## Sus scrofa TRIM3 Tripartite motif containing 3

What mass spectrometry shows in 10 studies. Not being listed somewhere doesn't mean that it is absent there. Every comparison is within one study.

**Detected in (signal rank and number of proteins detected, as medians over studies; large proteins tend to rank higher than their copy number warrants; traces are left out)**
pancreas: rank 1600 of 6000 (1 study)
distal colon: rank 1200 of 3200 (1 study)
cerebral cortex: rank 1400 of 4600 (1 study)
caudate nucleus: rank 1500 of 5100 (1 study)
lung: rank 1900 of 4600 (1 study)
liver: rank 2300 of 5600 (1 study)
lung lower lobe: rank 2100 of 3200 (1 study)
lung: rank 3000 of 6100 (1 study)
pituitary gland: rank 3600 of 6400 (1 study)

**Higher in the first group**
6 months vs 0 months old, large-body Lijiang pigs [longissimus dorsi muscle of large-body Lijiang pigs]: 2.2x (n=3)
Duchenne muscular dystrophy model (DMD exon 52 deletion) vs wild type [skeletal muscle (tibialis cranialis) of 3.5-month-old pigs]: 1.7x (n=3)